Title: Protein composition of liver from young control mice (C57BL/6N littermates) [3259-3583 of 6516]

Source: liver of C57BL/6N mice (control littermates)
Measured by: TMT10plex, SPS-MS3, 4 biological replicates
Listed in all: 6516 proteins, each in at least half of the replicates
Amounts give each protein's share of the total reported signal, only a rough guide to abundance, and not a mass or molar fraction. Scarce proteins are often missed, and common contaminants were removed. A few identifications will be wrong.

Osbpl9 (Oxysterol-binding protein-related protein 9): 37 ppm; Pla2g15 (Lysosomal phospholipase A and acyltransferase): 37 ppm; Nags (N-acetylglutamate synthase, mitochondrial): 37 ppm; Sap130 (Histone deacetylase complex subunit SAP130): 37 ppm; Gmppb (Mannose-1-phosphate guanylyltransferase catalytic subunit beta): 37 ppm; Chkb (Choline/ethanolamine kinase): 37 ppm; Psph (Phosphoserine phosphatase): 37 ppm; Letmd1 (LETM1 domain-containing protein 1): 37 ppm; Rpl37 (Large ribosomal subunit protein eL37): 37 ppm; Cactin (Splicing factor Cactin): 37 ppm; Hdac6 (Protein deacetylase HDAC6): 37 ppm; Bop1 (Ribosome biogenesis protein BOP1): 37 ppm; Rabggta (Geranylgeranyl transferase type-2 subunit alpha): 37 ppm; Btaf1 (B-TFIID TATA-box binding protein associated factor 1): 37 ppm; Csrp1 (Cysteine and glycine-rich protein 1): 37 ppm; Trip6 (Thyroid receptor-interacting protein 6): 37 ppm; Dsc2 (Desmocollin-2): 37 ppm; Lpgat1 (Acyl-CoA:lysophosphatidylglycerol acyltransferase 1): 37 ppm; Dhrs3 (Short-chain dehydrogenase/reductase 3): 37 ppm; Maip1 (m-AAA protease-interacting protein 1, mitochondrial): 36 ppm; Tma16 (Translation machinery-associated protein 16): 36 ppm; Wtap (Pre-mRNA-splicing regulator WTAP): 36 ppm; Sec13 (Protein SEC13 homolog): 36 ppm; Mrpl55 (Large ribosomal subunit protein mL55): 36 ppm; Nme1 (Nucleoside diphosphate kinase A): 36 ppm; Wipf2 (WAS/WASL-interacting protein family member 2): 36 ppm; Dmap1 (DNA methyltransferase 1-associated protein 1): 36 ppm; Trmt5 (tRNA (guanine(37)-N(1))-methyltransferase): 36 ppm; Tars2 (Threonine--tRNA ligase, mitochondrial): 36 ppm.
Uap1 (UDP-N-acetylhexosamine pyrophosphorylase): 36 ppm; Rbpms2 (RNA-binding protein with multiple splicing 2): 36 ppm; Gnl1 (Guanine nucleotide-binding protein-like 1): 36 ppm; Cfd (Complement factor D): 36 ppm; Rdh14 (Retinol dehydrogenase 14): 36 ppm; Ap3m1 (AP-3 complex subunit mu-1): 36 ppm; Ddx18 (ATP-dependent RNA helicase DDX18): 36 ppm; Cdkn1b (Cyclin-dependent kinase inhibitor 1B): 36 ppm; Bag5 (BAG family molecular chaperone regulator 5): 36 ppm; Errfi1 (ERBB receptor feedback inhibitor 1): 36 ppm; Pla2g6 (85/88 kDa calcium-independent phospholipase A2): 36 ppm; Cutc (Copper homeostasis protein cutC homolog): 36 ppm; Ndufa11 (NADH dehydrogenase [ubiquinone] 1 alpha subcomplex subunit 11): 36 ppm; Crip1 (Cysteine-rich protein 1): 36 ppm; Dcaf11 (DDB1- and CUL4-associated factor 11): 36 ppm; Rfc2 (Replication factor C subunit 2): 36 ppm; Mafg (Transcription factor MafG): 36 ppm; Enpp1 (Ectonucleotide pyrophosphatase/phosphodiesterase family member 1): 36 ppm; Chmp5 (Charged multivesicular body protein 5): 36 ppm; Idnk (Probable gluconokinase): 36 ppm; Map1s (Microtubule-associated protein 1S): 36 ppm; Zmpste24 (CAAX prenyl protease 1 homolog): 36 ppm; Nfia (Nuclear factor 1 A-type): 36 ppm; Tbc1d9b (TBC1 domain family member 9B): 36 ppm; Memo1 (Protein MEMO1): 36 ppm; Scaf1 (Splicing factor, arginine/serine-rich 19): 36 ppm; Tmem263 (Transmembrane protein 263): 36 ppm; Lsm8 (U6 snRNA-associated Sm-like protein LSm8): 35 ppm; Itgam (Integrin alpha-M): 35 ppm.
Pik3r4 (Phosphoinositide 3-kinase regulatory subunit 4): 35 ppm; Pik3c2a (Phosphatidylinositol 4-phosphate 3-kinase C2 domain-containing subunit alpha): 35 ppm; Me2 (NAD-dependent malic enzyme, mitochondrial): 35 ppm; Rdh11 (Retinol dehydrogenase 11): 35 ppm; Arl3 (ADP-ribosylation factor-like protein 3): 35 ppm; Pard3b (Partitioning defective 3 homolog B): 35 ppm; Arl8a (ADP-ribosylation factor-like protein 8A): 35 ppm; Max (Protein max): 35 ppm; Rrp12 (RRP12-like protein): 35 ppm; Map7d1 (MAP7 domain-containing protein 1): 35 ppm; Pcf11 (Pre-mRNA cleavage complex 2 protein Pcf11): 35 ppm; Cnn1 (Calponin-1): 35 ppm; Clasp1 (CLIP-associating protein 1): 35 ppm; Bloc1s5 (Biogenesis of lysosome-related organelles complex 1 subunit 5): 35 ppm; Nt5e (5'-nucleotidase): 35 ppm; Mrps10 (Small ribosomal subunit protein uS10m): 35 ppm; Ntpcr (Cancer-related nucleoside-triphosphatase homolog): 35 ppm; Mrpl10 (Large ribosomal subunit protein uL10m): 35 ppm; Tax1bp1 (Tax1-binding protein 1 homolog): 35 ppm; Stat6 (Signal transducer and transcription activator 6): 35 ppm; Dohh (Deoxyhypusine hydroxylase): 35 ppm; Cstdc5 (Cystatin domain containing 5): 35 ppm; Itga6 (Integrin alpha-6): 35 ppm; Vps26b (Vacuolar protein sorting-associated protein 26B): 35 ppm; Fn3krp (Ketosamine-3-kinase): 35 ppm; Fgd6 (FYVE, RhoGEF and PH domain-containing protein 6): 35 ppm; Nup58 (Nucleoporin p58/p45): 35 ppm; Nceh1 (Neutral cholesterol ester hydrolase 1): 35 ppm; Fcgrt (IgG receptor FcRn large subunit p51): 35 ppm.
Btd (Biotinidase): 35 ppm; Pbdc1 (Protein PBDC1): 35 ppm; Tmsb15l (Thymosin beta 15b like): 35 ppm; Slco1b2 (Solute carrier organic anion transporter family member 1B2): 35 ppm; Vipas39 (Spermatogenesis-defective protein 39 homolog): 35 ppm; Ncald (Neurocalcin-delta): 35 ppm; Mphosph10 (U3 small nucleolar ribonucleoprotein protein MPP10): 35 ppm; Armt1 (Damage-control phosphatase ARMT1): 35 ppm; Jmjd1c (Probable JmjC domain-containing histone demethylation protein 2C): 35 ppm; Tox4/Tox3 (TOX high mobility group box family member 4): 35 ppm; Nrf1 (Nrf1 protein): 35 ppm; Setd1a (Histone-lysine N-methyltransferase SETD1A): 34 ppm; Q8K039 (Uncharacterized protein KIAA1143 homolog): 34 ppm; Sh3pxd2b (SH3 and PX domain-containing protein 2B): 34 ppm; Frmd4a (FERM domain-containing protein 4A): 34 ppm; Gstt2 (Glutathione S-transferase theta-2): 34 ppm; Papss1 (Bifunctional 3'-phosphoadenosine 5'-phosphosulfate synthase 1): 34 ppm; Uhrf1 (E3 ubiquitin-protein ligase UHRF1): 34 ppm; Ppp1r18 (Phostensin): 34 ppm; Phf6 (PHD finger protein 6): 34 ppm; Brk1 (Protein BRICK1): 34 ppm; Bzw2 (eIF5-mimic protein 1): 34 ppm; Mmab (Corrinoid adenosyltransferase MMAB): 34 ppm; Ctsc (Dipeptidyl peptidase 1): 34 ppm; Dhx16 (Pre-mRNA-splicing factor ATP-dependent RNA helicase DHX16): 34 ppm; Rps6kb2 (Ribosomal protein S6 kinase beta-2): 34 ppm; Snx7 (Sorting nexin-7): 34 ppm; Nsd1 (Histone-lysine N-methyltransferase, H3 lysine-36 specific): 34 ppm; Cox6a1 (Cytochrome c oxidase subunit 6A1, mitochondrial): 34 ppm.
Kif3a (Kinesin-like protein KIF3A): 34 ppm; Chchd2 (Coiled-coil-helix-coiled-coil-helix domain-containing protein 2): 34 ppm; Trappc3 (Trafficking protein particle complex subunit 3): 34 ppm; Dap (Death-associated protein 1): 34 ppm; Vps37c (Vacuolar protein sorting-associated protein 37C): 34 ppm; Ddx47 (Probable ATP-dependent RNA helicase DDX47): 34 ppm; Rdh16f2 (Cis-retinol/3alpha hydroxysterol short-chain dehydrogenase-like protein): 34 ppm; Stt3b (Dolichyl-diphosphooligosaccharide--protein glycosyltransferase subunit STT3B): 34 ppm; Brox (BRO1 domain-containing protein BROX): 34 ppm; Snap47 (Synaptosomal-associated protein 47): 34 ppm; Prmt5 (Protein arginine N-methyltransferase 5): 34 ppm; Dop1b (Protein DOP1B): 34 ppm; Lsm7 (U6 snRNA-associated Sm-like protein LSm7): 34 ppm; Utp11 (Probable U3 small nucleolar RNA-associated protein 11): 34 ppm; Fxn (Frataxin, mitochondrial): 34 ppm; Snrnp40 (U5 small nuclear ribonucleoprotein 40 kDa protein): 34 ppm; Mvb12a (Multivesicular body subunit 12A): 34 ppm; Pir (Pirin): 34 ppm; Naa25 (N-alpha-acetyltransferase 25, NatB auxiliary subunit): 34 ppm; Zfp512b (Zinc finger protein 512B): 34 ppm; Mtmr3 (Phosphatidylinositol-3,5-bisphosphate 3-phosphatase MTMR3): 34 ppm; Tsr2 (Pre-rRNA-processing protein TSR2 homolog): 34 ppm; Rabl6 (Rab-like protein 6): 34 ppm; Prorp (Mitochondrial ribonuclease P catalytic subunit): 34 ppm; Gnai2 (Guanine nucleotide-binding protein G(i) subunit alpha-2): 34 ppm; Bin3 (Bridging integrator 3): 34 ppm; Rbm12b1/Rbm12b2 (RNA-binding protein 12B-A): 33 ppm; Ubqln2 (Ubiquilin-2): 33 ppm; Nudt4 (Diphosphoinositol polyphosphate phosphohydrolase 2): 33 ppm.
Rsrc2 (Arginine/serine-rich coiled-coil protein 2): 33 ppm; Slc6a12 (Sodium- and chloride-dependent betaine transporter): 33 ppm; Hspa13 (Heat shock 70 kDa protein 13): 33 ppm; Cyp2c29 (Cytochrome P450 2C29): 33 ppm; Nek7 (Serine/threonine-protein kinase Nek7): 33 ppm; Nrbf2 (Nuclear receptor-binding factor 2): 33 ppm; Rpf2 (Ribosome production factor 2 homolog): 33 ppm; Sult2a5 (Sulfotransferase): 33 ppm; Ecsit (Evolutionarily conserved signaling intermediate in Toll pathway, mitochondrial): 33 ppm; Robo1 (Roundabout homolog 1): 33 ppm; Mrpl35 (Large ribosomal subunit protein bL35m): 33 ppm; Rab9a (Ras-related protein Rab-9A): 33 ppm; Lss (Lanosterol synthase): 33 ppm; Eml2 (Echinoderm microtubule-associated protein-like 2): 33 ppm; Maged1 (Melanoma-associated antigen D1): 33 ppm; Dyrk1a (Dual specificity tyrosine-phosphorylation-regulated kinase 1A): 33 ppm; Ipo9 (Importin-9): 33 ppm; Azgp1 (Zinc-alpha-2-glycoprotein): 33 ppm; Arpc1a (Actin-related protein 2/3 complex subunit 1A): 33 ppm; Coq8b (Atypical kinase COQ8B, mitochondrial): 33 ppm; Ap2s1 (AP-2 complex subunit sigma): 33 ppm; Med15 (Mediator of RNA polymerase II transcription subunit 15): 33 ppm; Msrb3 (Methionine-R-sulfoxide reductase B3, mitochondrial): 33 ppm; Pfdn4 (Prefoldin subunit 4): 33 ppm; Plcg1 (1-phosphatidylinositol 4,5-bisphosphate phosphodiesterase gamma-1): 33 ppm; Prxl2b (Prostamide/prostaglandin F synthase): 33 ppm; Sp100 (Nuclear autoantigen Sp-100): 33 ppm; Cyp2a5/Cyp2a4 (Cytochrome P450 2A5): 33 ppm; Mdc1 (Mediator of DNA damage checkpoint protein 1): 33 ppm.
Fam210a (Protein FAM210A): 33 ppm; Slc39a7 (Zinc transporter SLC39A7): 33 ppm; Lcat (Phosphatidylcholine-sterol acyltransferase): 33 ppm; Spcs3 (Signal peptidase complex subunit 3): 33 ppm; Tsc22d2 (TSC22 domain family protein 2): 33 ppm; Fnbp1l (Formin-binding protein 1-like): 33 ppm; Bid (BH3-interacting domain death agonist): 33 ppm; Ciao3 (Cytosolic iron-sulfur assembly component 3): 33 ppm; Npl (N-acetylneuraminate lyase): 33 ppm; Otud7b (OTU domain-containing protein 7B): 33 ppm; Sil1 (Nucleotide exchange factor SIL1): 33 ppm; Acap2 (Arf-GAP with coiled-coil, ANK repeat and PH domain-containing protein 2): 33 ppm; Nmnat3 (Nicotinamide/nicotinic acid mononucleotide adenylyltransferase 3): 33 ppm; Ccdc86 (Coiled-coil domain-containing protein 86): 33 ppm; Sparc (SPARC): 33 ppm; Dok1 (Docking protein 1): 33 ppm; Tmem109 (Voltage-gated monoatomic cation channel TMEM109): 33 ppm; Scamp3 (Secretory carrier-associated membrane protein 3): 32 ppm; Pctp (Phosphatidylcholine transfer protein): 32 ppm; Zeb2 (Zinc finger E-box-binding homeobox 2): 32 ppm; Maoa (Amine oxidase [flavin-containing] A): 32 ppm; Ergic3 (Endoplasmic reticulum-Golgi intermediate compartment protein 3): 32 ppm; Zc2hc1a (Zinc finger C2HC domain-containing protein 1A): 32 ppm; Mustn1 (Musculoskeletal embryonic nuclear protein 1): 32 ppm; Pex39 (Peroxisomal biogenesis factor 39): 32 ppm; Tbrg4 (FAST kinase domain-containing protein 4): 32 ppm; L3hypdh (Trans-L-3-hydroxyproline dehydratase): 32 ppm; Acsl4 (Long-chain-fatty-acid--CoA ligase 4): 32 ppm; Zfp62 (Zinc finger protein 62): 32 ppm.
Glrx2 (Glutaredoxin-2, mitochondrial): 32 ppm; Stim2 (Stromal interaction molecule 2): 32 ppm; Fmnl2 (Formin-like protein 2): 32 ppm; Cdc34 (Ubiquitin-conjugating enzyme E2 R1): 32 ppm; Ufm1 (Ubiquitin-fold modifier 1): 32 ppm; Mrps11 (Small ribosomal subunit protein uS11m): 32 ppm; Casc3 (Protein CASC3): 32 ppm; Rrp7a (Ribosomal RNA-processing protein 7 homolog A): 32 ppm; Gnb1 (Guanine nucleotide-binding protein G(I)/G(S)/G(T) subunit beta-1): 32 ppm; Timm8b (Mitochondrial import inner membrane translocase subunit Tim8 B): 32 ppm; Trim12c (Tripartite motif-containing 12C): 32 ppm; Itgal (Integrin alpha-L): 32 ppm; Eif1ad (Probable RNA-binding protein EIF1AD): 32 ppm; Psmd8 (26S proteasome non-ATPase regulatory subunit 8): 32 ppm; Frg1 (Protein FRG1): 32 ppm; Rab11fip1 (Rab11 family-interacting protein 1): 32 ppm; Myo9b (Unconventional myosin-IXb): 32 ppm; Bcar1 (Breast cancer anti-estrogen resistance protein 1): 32 ppm; Oxa1l (Mitochondrial inner membrane protein OXA1L): 32 ppm; Map7 (Ensconsin): 32 ppm; Taf4 (TATA-box binding protein associated factor 4): 32 ppm; Sbf1 (Myotubularin-related protein 5): 32 ppm; Ppp2ca (Serine/threonine-protein phosphatase 2A catalytic subunit alpha isoform): 32 ppm; Vti1b (Vesicle transport through interaction with t-SNAREs homolog 1B): 32 ppm; D8Ertd738e (Leydig cell tumor 10 kDa protein homolog): 32 ppm; Tm9sf4 (Transmembrane 9 superfamily member 4): 32 ppm; Sp3 (Transcription factor Sp3): 32 ppm; Nlrx1 (NLR family member X1): 32 ppm; Rps6ka5 (Ribosomal protein S6 kinase alpha-5): 32 ppm.
Abcb8 (Mitochondrial potassium channel ATP-binding subunit): 32 ppm; Rad23a (UV excision repair protein RAD23 homolog A): 32 ppm; Stap2 (Signal-transducing adaptor protein 2): 32 ppm; Senp7 (Sentrin-specific protease 7): 31 ppm; Abhd6 (Monoacylglycerol lipase ABHD6): 31 ppm; Clip2 (CAP-Gly domain-containing linker protein 2): 31 ppm; Asah2 (Neutral ceramidase): 31 ppm; Lage3 (EKC/KEOPS complex subunit Lage3): 31 ppm; Vac14 (Protein VAC14 homolog): 31 ppm; Pum1 (Pumilio homolog 1): 31 ppm; Nop53 (Ribosome biogenesis protein NOP53): 31 ppm; Fbxo4 (F-box only protein 4): 31 ppm; Ppie (Peptidyl-prolyl cis-trans isomerase E): 31 ppm; Scyl1 (N-terminal kinase-like protein): 31 ppm; Cep170b (Centrosomal protein of 170 kDa protein B): 31 ppm; Pacs1 (Phosphofurin acidic cluster sorting protein 1): 31 ppm; Vamp7 (Vesicle-associated membrane protein 7): 31 ppm; Vps50 (Syndetin): 31 ppm; Leng8 (Leukocyte receptor cluster member 8 homolog): 31 ppm; Rpl7l1 (Large ribosomal subunit protein uL30-like 1): 31 ppm; Itpr1 (Inositol 1,4,5-trisphosphate-gated calcium channel ITPR1): 31 ppm; Tapt1 (Transmembrane anterior posterior transformation protein 1): 31 ppm; Prkrip1 (PRKR-interacting protein 1): 31 ppm; Eif6 (Eukaryotic translation initiation factor 6): 31 ppm; Tysnd1 (Peroxisomal leader peptide-processing protease): 31 ppm; Ppic (Peptidyl-prolyl cis-trans isomerase C): 31 ppm; Commd9 (COMM domain-containing protein 9): 31 ppm; Pih1d1 (PIH1 domain-containing protein 1): 31 ppm; Eif4ebp1 (Eukaryotic translation initiation factor 4E-binding protein 1): 31 ppm.
Atp6v1g1 (V-type proton ATPase subunit G 1): 31 ppm; Rbmxl1 (RNA binding motif protein, X-linked-like-1): 31 ppm; Igf2 (Insulin-like growth factor 2): 31 ppm; Smndc1 (Survival of motor neuron-related-splicing factor 30): 31 ppm; Irs2 (Insulin receptor substrate 2): 31 ppm; Commd6 (COMM domain-containing protein 6): 31 ppm; Clec3b (Tetranectin): 31 ppm; Ado (2-aminoethanethiol dioxygenase): 31 ppm; Becn1 (Beclin-1): 31 ppm; Hsbp1 (Heat shock factor-binding protein 1): 31 ppm; Sdhaf2 (Succinate dehydrogenase assembly factor 2, mitochondrial): 31 ppm; Cemip2 (Cell surface hyaluronidase): 31 ppm; Rsf1 (Remodeling and spacing factor 1): 31 ppm; Mtx2 (Metaxin-2): 31 ppm; Nenf (Neudesin): 31 ppm; Prkag1 (5'-AMP-activated protein kinase subunit gamma-1): 31 ppm; Ikbkb (Inhibitor of nuclear factor kappa-B kinase subunit beta): 31 ppm; Sh2b1 (SH2B adapter protein 1): 31 ppm; Bod1 (Biorientation of chromosomes in cell division protein 1): 31 ppm; Chchd1 (Small ribosomal subunit protein mS37): 31 ppm; Arf4 (ADP-ribosylation factor 4): 31 ppm; Pphln1 (Periphilin-1): 31 ppm; Cd44 (CD44 antigen): 31 ppm; Nde1 (Nuclear distribution protein nudE homolog 1): 31 ppm; Tomm20 (Mitochondrial import receptor subunit TOM20 homolog): 31 ppm; Ubac1 (Ubiquitin-associated domain-containing protein 1): 31 ppm; Pgcka1 (PDCD10 and GCKIII kinases-associated protein 1): 31 ppm; Taf6 (Transcription initiation factor TFIID subunit 6): 31 ppm; Mgat1 (Alpha-1,3-mannosyl-glycoprotein 2-beta-N-acetylglucosaminyltransferase): 31 ppm.
Rcor1 (REST corepressor 1): 31 ppm; Gps1 (COP9 signalosome complex subunit 1): 31 ppm; Parp12 (Protein mono-ADP-ribosyltransferase PARP12): 31 ppm; Fchsd2 (F-BAR and double SH3 domains protein 2): 31 ppm; Xpo1 (Exportin-1): 31 ppm; Trmt1 (tRNA (guanine(26)-N(2))-dimethyltransferase): 31 ppm; Gpalpp1 (GPALPP motifs-containing protein 1): 31 ppm; Cmtr1 (Cap-specific mRNA (nucleoside-2'-O-)-methyltransferase 1): 31 ppm; Arhgap42 (Rho GTPase-activating protein 42): 31 ppm; Wdr13 (WD repeat-containing protein 13): 30 ppm; Morc3 (MORC family CW-type zinc finger protein 3): 30 ppm; Copz2 (Coatomer subunit zeta-2): 30 ppm; Phldb1 (Pleckstrin homology-like domain family B member 1): 30 ppm; Rexo2 (Oligoribonuclease, mitochondrial): 30 ppm; Tomm22 (Mitochondrial import receptor subunit TOM22 homolog): 30 ppm; Rasa1 (Ras GTPase-activating protein 1): 30 ppm; Akt1 (RAC-alpha serine/threonine-protein kinase): 30 ppm; Naa12 (N-terminal amino-acid N(alpha)-acetyltransferase NatA): 30 ppm; Acmsd (2-amino-3-carboxymuconate-6-semialdehyde decarboxylase): 30 ppm; Bud13 (BUD13 homolog): 30 ppm; Tmem205 (Transmembrane protein 205): 30 ppm; Pes1 (Pescadillo homolog): 30 ppm; Ubr7 (Putative E3 ubiquitin-protein ligase UBR7): 30 ppm; Vnn3 (Vascular non-inflammatory molecule 3): 30 ppm; Slc22a27 (Solute carrier family 22 member 27): 30 ppm; Cnot4 (CCR4-NOT transcription complex subunit 4): 30 ppm; Rbks (Ribokinase): 30 ppm; Phc2 (Polyhomeotic-like protein 2): 30 ppm; Ctps2 (CTP synthase 2): 30 ppm.
Gtpbp4 (GTP-binding protein 4): 30 ppm; Tmed5 (Transmembrane emp24 domain-containing protein 5): 30 ppm; Ggct (Gamma-glutamylcyclotransferase): 30 ppm; Pold1 (DNA polymerase delta catalytic subunit): 30 ppm; Map2k6 (Dual specificity mitogen-activated protein kinase kinase 6): 30 ppm; Repin1 (DNA-binding protein REPIN1): 30 ppm.